## Rattus norvegicus GPN-loop GTPase 3 (Gpn3) [G3V652]

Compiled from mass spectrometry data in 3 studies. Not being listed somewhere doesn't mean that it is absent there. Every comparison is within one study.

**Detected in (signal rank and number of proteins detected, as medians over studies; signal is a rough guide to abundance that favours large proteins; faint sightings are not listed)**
• cultured neuronal cells	no. 4000 of 6300 (1 study)
• INS-1E cells	no. 5400 of 10000 (1 study)
• heart primordium	no. 4900 of 7200 (1 study)

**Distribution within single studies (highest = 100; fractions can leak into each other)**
• fractions of INS-1E cells: cytoplasm 100, whole 40, membranes 8, nucleus 8

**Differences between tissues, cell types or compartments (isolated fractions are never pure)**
• cytoplasm vs total lysate, in Rattus norvegicus INS-1E cells: 1.8-fold higher (n=3)
• membrane fraction vs total lysate, in Rattus norvegicus INS-1E cells: 5.8-fold lower (n=3)